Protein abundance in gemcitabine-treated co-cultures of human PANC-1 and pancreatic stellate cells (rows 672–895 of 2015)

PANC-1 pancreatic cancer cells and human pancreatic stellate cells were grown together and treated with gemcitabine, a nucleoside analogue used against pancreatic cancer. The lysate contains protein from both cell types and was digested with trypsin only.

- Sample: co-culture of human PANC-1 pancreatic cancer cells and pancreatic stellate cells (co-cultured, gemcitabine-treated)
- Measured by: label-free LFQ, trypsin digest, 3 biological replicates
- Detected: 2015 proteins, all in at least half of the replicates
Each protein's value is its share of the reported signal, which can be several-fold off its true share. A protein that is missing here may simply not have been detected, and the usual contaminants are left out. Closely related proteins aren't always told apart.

RPL10/RPL10L (Large ribosomal subunit protein uL16) [P27635]: 300 ppm; SEC13 (Protein SEC13 homolog) [P55735]: 300 ppm; CAPN2 (Calpain-2 catalytic subunit) [P17655]: 300 ppm; PMPCA (Mitochondrial-processing peptidase subunit alpha) [Q10713]: 300 ppm; CAPG (Macrophage-capping protein) [P40121]: 300 ppm; TWF2 (Twinfilin-2) [Q6IBS0]: 300 ppm; ARL3 (ADP-ribosylation factor-like protein 3) [P36405]: 300 ppm; RPL35 (Large ribosomal subunit protein uL29) [P42766]: 300 ppm; PSMD3 (26S proteasome non-ATPase regulatory subunit 3) [O43242]: 300 ppm; SAR1A (Small COPII coat GTPase SAR1A) [Q9NR31]: 300 ppm; GSTM3 (Glutathione S-transferase Mu 3) [P21266]: 300 ppm; HADH (Hydroxyacyl-coenzyme A dehydrogenase, mitochondrial) [Q16836]: 300 ppm; PDHB (Pyruvate dehydrogenase E1 component subunit beta, mitochondrial) [P11177]: 300 ppm; EIF5B (Eukaryotic translation initiation factor 5B) [O60841]: 300 ppm; COPG1 (Coatomer subunit gamma-1) [Q9Y678]: 290 ppm; ACOT7 (Cytosolic acyl coenzyme A thioester hydrolase) [O00154]: 290 ppm; ALDH9A1 (4-trimethylaminobutyraldehyde dehydrogenase) [P49189]: 290 ppm.
RPL13 (Large ribosomal subunit protein eL13) [P26373]: 290 ppm; HEXB (Beta-hexosaminidase subunit beta) [P07686]: 290 ppm; COPA (Coatomer subunit alpha) [P53621]: 290 ppm; SF3A3 (Splicing factor 3A subunit 3) [Q12874]: 290 ppm; OTUB1 (Ubiquitin thioesterase OTUB1) [Q96FW1]: 290 ppm; RTRAF (RNA transcription, translation and transport factor protein) [Q9Y224]: 290 ppm; CIAPIN1 (Anamorsin) [Q6FI81]: 290 ppm; ILF3 (Interleukin enhancer-binding factor 3) [Q12906]: 290 ppm; RPS15A (Small ribosomal subunit protein uS8) [P62244]: 290 ppm; PSMD14 (26S proteasome non-ATPase regulatory subunit 14) [O00487]: 290 ppm; DYNC1LI1 (Cytoplasmic dynein 1 light intermediate chain 1) [Q9Y6G9]: 290 ppm; PKLR (Pyruvate kinase PKLR) [P30613]: 290 ppm; AK2 (Adenylate kinase 2, mitochondrial) [P54819]: 280 ppm; SGTA (Small glutamine-rich tetratricopeptide repeat-containing protein alpha) [O43765]: 280 ppm; CUTA (Protein CutA) [O60888]: 280 ppm; PAFAH1B3 (Platelet-activating factor acetylhydrolase IB subunit alpha1) [Q15102]: 280 ppm; STAT1 (Signal transducer and activator of transcription 1-alpha/beta) [P42224]: 280 ppm.
DDB1 (DNA damage-binding protein 1) [Q16531]: 280 ppm; UTRN (Utrophin) [P46939]: 280 ppm; ITGB1 (Integrin beta-1) [P05556]: 280 ppm; API5 (Apoptosis inhibitor 5) [Q9BZZ5]: 280 ppm; ALDH18A1 (Delta-1-pyrroline-5-carboxylate synthase) [P54886]: 280 ppm; LTA4H (Leukotriene A-4 hydrolase) [P09960]: 280 ppm; KPNA6 (Importin subunit alpha-7) [O60684]: 280 ppm; IMPA1 (Inositol monophosphatase 1) [P29218]: 280 ppm; ACP1 (Low molecular weight phosphotyrosine protein phosphatase) [P24666]: 280 ppm; STAM (Signal transducing adapter molecule 1) [Q92783]: 280 ppm; ABHD14B (Putative protein-lysine deacylase ABHD14B) [Q96IU4]: 280 ppm; RPS28 (Small ribosomal subunit protein eS28) [P62857]: 280 ppm; G3BP2 (Ras GTPase-activating protein-binding protein 2) [Q9UN86]: 280 ppm; EIF4A3 (Eukaryotic initiation factor 4A-III) [P38919]: 280 ppm; SEC31A (Protein transport protein Sec31A) [O94979]: 280 ppm; H1-5 (Histone H1.5) [P16401]: 280 ppm; SHMT2 (Serine hydroxymethyltransferase, mitochondrial) [P34897]: 280 ppm.
ACAA2 (3-ketoacyl-CoA thiolase, mitochondrial) [P42765]: 280 ppm; PFDN1 (Prefoldin subunit 1) [O60925]: 270 ppm; S100A16 (Protein S100-A16) [Q96FQ6]: 270 ppm; RHOC (Rho-related GTP-binding protein RhoC) [P08134]: 270 ppm; CSDE1 (Cold shock domain-containing protein E1) [O75534]: 270 ppm; RRM2 (Ribonucleoside-diphosphate reductase subunit M2) [P31350]: 270 ppm; THY1 (Thy-1 membrane glycoprotein) [P04216]: 270 ppm; NUDT1 (Oxidized purine nucleoside triphosphate hydrolase) [P36639]: 270 ppm; DDAH2 (Putative hydrolase DDAH2) [O95865]: 270 ppm; NAA50 (N-alpha-acetyltransferase 50) [Q9GZZ1]: 270 ppm; PAK4 (Serine/threonine-protein kinase PAK 4) [O96013]: 270 ppm; RPL27 (Large ribosomal subunit protein eL27) [P61353]: 270 ppm; USP14 (Ubiquitin carboxyl-terminal hydrolase 14) [P54578]: 270 ppm; TXLNA (Alpha-taxilin) [P40222]: 270 ppm; SERF2 (Small EDRK-rich factor 2) [P84101]: 270 ppm; PPA2 (Inorganic pyrophosphatase 2, mitochondrial) [Q9H2U2]: 270 ppm; FDPS (Farnesyl pyrophosphate synthase) [P14324]: 270 ppm.
DYNC1I2 (Cytoplasmic dynein 1 intermediate chain 2) [Q13409]: 270 ppm; COPB2 (Coatomer subunit beta') [P35606]: 270 ppm; STRAP (Serine-threonine kinase receptor-associated protein) [Q9Y3F4]: 270 ppm; NIBAN2 (Protein Niban 2) [Q96TA1]: 270 ppm; SNX12 (Sorting nexin-12) [Q9UMY4]: 270 ppm; HGS (Hepatocyte growth factor-regulated tyrosine kinase substrate) [O14964]: 270 ppm; PPP2CA (Serine/threonine-protein phosphatase 2A catalytic subunit alpha isoform) [P67775]: 270 ppm; RPS27 (Small ribosomal subunit protein eS27) [P42677]: 270 ppm; GLRX (Glutaredoxin-1) [P35754]: 270 ppm; VASP (Vasodilator-stimulated phosphoprotein) [P50552]: 270 ppm; CHMP4B (Charged multivesicular body protein 4b) [Q9H444]: 270 ppm; DNAJB11 (DnaJ homolog subfamily B member 11) [Q9UBS4]: 270 ppm; PAFAH1B2 (Platelet-activating factor acetylhydrolase IB subunit alpha2) [P68402]: 270 ppm; EHD4 (EH domain-containing protein 4) [Q9H223]: 270 ppm; BLVRB (Flavin reductase (NADPH)) [P30043]: 270 ppm; TFG (Protein TFG) [Q92734]: 260 ppm; RPS21 (Small ribosomal subunit protein eS21) [P63220]: 260 ppm.
RPS23 (Small ribosomal subunit protein uS12) [P62266]: 260 ppm; PPM1G (Protein phosphatase 1G) [O15355]: 260 ppm; EIF3H (Eukaryotic translation initiation factor 3 subunit H) [O15372]: 260 ppm; RPLP1 (Large ribosomal subunit protein P1) [P05386]: 260 ppm, found in 2 of 3; PACSIN2 (Protein kinase C and casein kinase substrate in neurons protein 2) [Q9UNF0]: 260 ppm; CZIB (CXXC motif containing zinc binding protein) [Q9NWV4]: 260 ppm; DCTPP1 (dCTP pyrophosphatase 1) [Q9H773]: 260 ppm; NOLC1 (Nucleolar and coiled-body phosphoprotein 1) [Q14978]: 260 ppm; UFM1 (Ubiquitin-fold modifier 1) [P61960]: 260 ppm; CHMP5 (Charged multivesicular body protein 5) [Q9NZZ3]: 260 ppm; DENR (Density-regulated protein) [O43583]: 260 ppm; RCN2 (Reticulocalbin-2) [Q14257]: 260 ppm; RPS29 (Small ribosomal subunit protein uS14) [P62273]: 260 ppm; RCC1 (Regulator of chromosome condensation) [P18754]: 260 ppm; EIF3G (Eukaryotic translation initiation factor 3 subunit G) [O75821]: 260 ppm; NAA10 (N-alpha-acetyltransferase 10) [P41227]: 260 ppm; MYL3/MYL4 (Myosin light chain 3) [P08590]: 260 ppm, found in 2 of 3.
RAB7A (Ras-related protein Rab-7a) [P51149]: 250 ppm; UBE2V2 (Ubiquitin-conjugating enzyme E2 variant 2) [Q15819]: 250 ppm; DDX6 (Probable ATP-dependent RNA helicase DDX6) [P26196]: 250 ppm; EFHD2 (EF-hand domain-containing protein D2) [Q96C19]: 250 ppm; TRAP1 (Heat shock protein 75 kDa, mitochondrial) [Q12931]: 250 ppm; FEN1 (Flap endonuclease 1) [P39748]: 250 ppm; LSM4 (U6 snRNA-associated Sm-like protein LSm4) [Q9Y4Z0]: 250 ppm; SPAG9 (C-Jun-amino-terminal kinase-interacting protein 4) [O60271]: 250 ppm; PAPSS2 (Bifunctional 3'-phosphoadenosine 5'-phosphosulfate synthase 2) [O95340]: 250 ppm; GLS (Glutaminase kidney isoform, mitochondrial) [O94925]: 250 ppm; EIF6 (Eukaryotic translation initiation factor 6) [P56537]: 250 ppm; DECR1 (2,4-dienoyl-CoA reductase [(3E)-enoyl-CoA-producing], mitochondrial) [Q16698]: 250 ppm; LSM6 (U6 snRNA-associated Sm-like protein LSm6) [P62312]: 250 ppm; HLA-A (HLA class I histocompatibility antigen, A alpha chain) [P04439]: 250 ppm; BUB3 (Mitotic checkpoint protein BUB3) [O43684]: 250 ppm; RPS16 (Small ribosomal subunit protein uS9) [P62249]: 250 ppm; TUBB4A (Tubulin beta-4A chain) [P04350]: 250 ppm.
HMGN1 (Non-histone chromosomal protein HMG-14) [P05114]: 250 ppm; BCCIP (BRCA2 and CDKN1A-interacting protein) [Q9P287]: 250 ppm; RPL7 (Large ribosomal subunit protein uL30) [P18124]: 250 ppm; IDH3A (Isocitrate dehydrogenase [NAD] subunit alpha, mitochondrial) [P50213]: 250 ppm; SMC3 (Structural maintenance of chromosomes protein 3) [Q9UQE7]: 250 ppm; ANXA7 (Annexin A7) [P20073]: 250 ppm; RPL7A (Large ribosomal subunit protein eL8) [P62424]: 250 ppm; DLAT (Dihydrolipoyllysine-residue acetyltransferase component of pyruvate dehydrogenase complex, mitochondrial) [P10515]: 250 ppm; NUDT21 (Cleavage and polyadenylation specificity factor subunit 5) [O43809]: 240 ppm; RPL23A (Large ribosomal subunit protein uL23) [P62750]: 240 ppm; PSMD8 (26S proteasome non-ATPase regulatory subunit 8) [P48556]: 240 ppm; NPC2 (NPC intracellular cholesterol transporter 2) [P61916]: 240 ppm; CPNE1 (Copine-1) [Q99829]: 240 ppm; CHCHD2/CHCHD2P9 (Coiled-coil-helix-coiled-coil-helix domain-containing protein 2) [Q9Y6H1]: 240 ppm; LARS1 (Leucine--tRNA ligase, cytoplasmic) [Q9P2J5]: 240 ppm; MARCKS (Myristoylated alanine-rich C-kinase substrate) [P29966]: 240 ppm; ATXN2L (Ataxin-2-like protein) [Q8WWM7]: 240 ppm.
METAP1 (Methionine aminopeptidase 1) [P53582]: 240 ppm; DDX21 (Nucleolar RNA helicase 2) [Q9NR30]: 240 ppm; GRB2 (Growth factor receptor-bound protein 2) [P62993]: 240 ppm; PPIC (Peptidyl-prolyl cis-trans isomerase C) [P45877]: 240 ppm; LSM3 (U6 snRNA-associated Sm-like protein LSm3) [P62310]: 240 ppm; DDAH1 (N(G),N(G)-dimethylarginine dimethylaminohydrolase 1) [O94760]: 240 ppm; SRRT (Serrate RNA effector molecule homolog) [Q9BXP5]: 240 ppm; SUCLG2 (Succinate--CoA ligase [GDP-forming] subunit beta, mitochondrial) [Q96I99]: 240 ppm; RBM8A (RNA-binding protein 8A) [Q9Y5S9]: 240 ppm; RPL31 (Large ribosomal subunit protein eL31) [P62899]: 240 ppm; RPL3 (Large ribosomal subunit protein uL3) [P39023]: 230 ppm; LSM2 (U6 snRNA-associated Sm-like protein LSm2) [Q9Y333]: 230 ppm; MAPK1 (Mitogen-activated protein kinase 1) [P28482]: 230 ppm; ERC1 (ELKS/Rab6-interacting/CAST family member 1) [Q8IUD2]: 230 ppm; REEP5 (Receptor expression-enhancing protein 5) [Q00765]: 230 ppm; TRIM25 (E3 ubiquitin/ISG15 ligase TRIM25) [Q14258]: 230 ppm; NSUN2 (RNA cytosine C(5)-methyltransferase NSUN2) [Q08J23]: 230 ppm.
LRRC47 (Leucine-rich repeat-containing protein 47) [Q8N1G4]: 230 ppm; CKAP5 (Cytoskeleton-associated protein 5) [Q14008]: 230 ppm; NUDT11/NUDT10/NUDT4B/… (Diphosphoinositol polyphosphate phosphohydrolase 3-beta) [Q96G61]: 230 ppm; PGLS (6-phosphogluconolactonase) [O95336]: 230 ppm; RPL37A (Large ribosomal subunit protein eL43) [P61513]: 230 ppm; SF3A1 (Splicing factor 3A subunit 1) [Q15459]: 230 ppm; TP53BP1 (TP53-binding protein 1) [Q12888]: 230 ppm; HUWE1 (E3 ubiquitin-protein ligase HUWE1) [Q7Z6Z7]: 230 ppm; PNPT1 (Polyribonucleotide nucleotidyltransferase 1, mitochondrial) [Q8TCS8]: 230 ppm; CRYZ (Quinone oxidoreductase) [Q08257]: 230 ppm; SNX6 (Sorting nexin-6) [Q9UNH7]: 230 ppm; ARPC5L (Actin-related protein 2/3 complex subunit 5-like protein) [Q9BPX5]: 230 ppm; PDLIM7 (PDZ and LIM domain protein 7) [Q9NR12]: 230 ppm; CRYAB (Alpha-crystallin B chain) [P02511]: 230 ppm; FAM136A (Protein FAM136A) [Q96C01]: 230 ppm; SNX2 (Sorting nexin-2) [O60749]: 230 ppm; MCM6 (DNA replication licensing factor MCM6) [Q14566]: 230 ppm.
RPL5 (Large ribosomal subunit protein uL18) [P46777]: 230 ppm; RAB5B/RAB5A/RAB5C (Ras-related protein Rab-5B) [P61020]: 230 ppm; HNRNPAB (Heterogeneous nuclear ribonucleoprotein A/B) [Q99729]: 230 ppm; ARID4A (AT-rich interactive domain-containing protein 4A) [P29374]: 230 ppm; PFDN4 (Prefoldin subunit 4) [Q9NQP4]: 230 ppm; PIN1 (Peptidyl-prolyl cis-trans isomerase NIMA-interacting 1) [Q13526]: 230 ppm; RPL21 (Large ribosomal subunit protein eL21) [P46778]: 230 ppm; UBE2Z (Ubiquitin-conjugating enzyme E2 Z) [Q9H832]: 230 ppm; SUPT5H (Transcription elongation factor SPT5) [O00267]: 230 ppm; MATR3 (Matrin-3) [P43243]: 230 ppm; RPL11 (Large ribosomal subunit protein uL5) [P62913]: 230 ppm; CKS1B (Cyclin-dependent kinases regulatory subunit 1) [P61024]: 220 ppm; RO60 (RNA-binding protein RO60) [P10155]: 220 ppm; ARF4 (ADP-ribosylation factor 4) [P18085]: 220 ppm; RAD50 (DNA repair protein RAD50) [Q92878]: 220 ppm; LSM7 (U6 snRNA-associated Sm-like protein LSm7) [Q9UK45]: 220 ppm; TIMM13 (Mitochondrial import inner membrane translocase subunit Tim13) [Q9Y5L4]: 220 ppm.
MAT2B (Methionine adenosyltransferase 2 subunit beta) [Q9NZL9]: 220 ppm; IGF2BP3 (Insulin-like growth factor 2 mRNA-binding protein 3) [O00425]: 220 ppm; GNS (N-acetylglucosamine-6-sulfatase) [P15586]: 220 ppm; OGDH (2-oxoglutarate dehydrogenase complex component E1) [Q02218]: 220 ppm; PNP (Purine nucleoside phosphorylase) [P00491]: 220 ppm; FARSA (Phenylalanine--tRNA ligase alpha subunit) [Q9Y285]: 220 ppm; KTN1 (Kinectin) [Q86UP2]: 220 ppm; ILF2 (Interleukin enhancer-binding factor 2) [Q12905]: 220 ppm; GBE1 (1,4-alpha-glucan-branching enzyme) [Q04446]: 220 ppm; PLEC (Plectin) [Q15149]: 220 ppm; MARS1 (Methionine--tRNA ligase, cytoplasmic) [P56192]: 220 ppm; AAMDC (Mth938 domain-containing protein) [Q9H7C9]: 220 ppm; LPP (Lipoma-preferred partner) [Q93052]: 220 ppm; RPL35A (Large ribosomal subunit protein eL33) [P18077]: 220 ppm; SUGT1 (Protein SGT1 homolog) [Q9Y2Z0]: 220 ppm; PRPF19 (Pre-mRNA-processing factor 19) [Q9UMS4]: 220 ppm; RPL28 (Large ribosomal subunit protein eL28) [P46779]: 220 ppm.
CTSA (Lysosomal protective protein) [P10619]: 220 ppm; ENO2 (Gamma-enolase) [P09104]: 220 ppm; RANGAP1 (Ran GTPase-activating protein 1) [P46060]: 220 ppm; PHF6 (PHD finger protein 6) [Q8IWS0]: 220 ppm; IGBP1 (Immunoglobulin-binding protein 1) [P78318]: 220 ppm; UBQLN1 (Ubiquilin-1) [Q9UMX0]: 220 ppm; PPIF (Peptidyl-prolyl cis-trans isomerase F, mitochondrial) [P30405]: 220 ppm; TPR (Nucleoprotein TPR) [P12270]: 220 ppm; MRPL37 (Large ribosomal subunit protein mL37) [Q9BZE1]: 220 ppm; RPL8 (Large ribosomal subunit protein uL2) [P62917]: 220 ppm; ARPP19 (cAMP-regulated phosphoprotein 19) [P56211]: 220 ppm; DNAJB1 (DnaJ homolog subfamily B member 1) [P25685]: 220 ppm; RPS26/RPS26P11 (Small ribosomal subunit protein eS26) [P62854]: 210 ppm; LMO7 (LIM domain only protein 7) [Q8WWI1]: 210 ppm; EIF1AX/EIF1AY (Eukaryotic translation initiation factor 1A, X-chromosomal) [P47813]: 210 ppm; EML4 (Echinoderm microtubule-associated protein-like 4) [Q9HC35]: 210 ppm; RBX1 (E3 ubiquitin-protein ligase RBX1) [P62877]: 210 ppm.
TATDN1 (Deoxyribonuclease TATDN1) [Q6P1N9]: 210 ppm; RPA1 (Replication protein A 70 kDa DNA-binding subunit) [P27694]: 210 ppm; SARNP (SAP domain-containing ribonucleoprotein) [P82979]: 210 ppm.